## agef-1 Arf-1 Guanine nucleotide Exchange Factor homolog in Caenorhabditis elegans

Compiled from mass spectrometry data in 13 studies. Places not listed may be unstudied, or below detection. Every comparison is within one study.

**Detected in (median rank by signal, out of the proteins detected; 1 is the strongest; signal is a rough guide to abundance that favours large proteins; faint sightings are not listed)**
- whole animal  rank 1800 of 5000 (3 studies, 1700 to 1800)
- young adult  rank 2000 of 5200 (2 studies, 1600 to 2300)
- larva  rank 1600 of 3300 (1 study)
- dauer larva  rank 1800 of 3100 (1 study)
- whole organism  rank 2600 of 4500 (3 studies, 2500 to 2700)
- whole body  rank 3300 of 5200 (2 studies, 3200 to 3400)

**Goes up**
- insoluble fraction of lysate from non-synchronized hsp-17 deletion Caenorhabditis elegans heated at 37 °C; added Sip1 vs no added chaperone: 1.8-fold (n=4)

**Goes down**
- whole adult C. elegans worms; daf-2(e1370) vs wild type, both at day 15 of adulthood: quantified only in WT day 15 (n=4)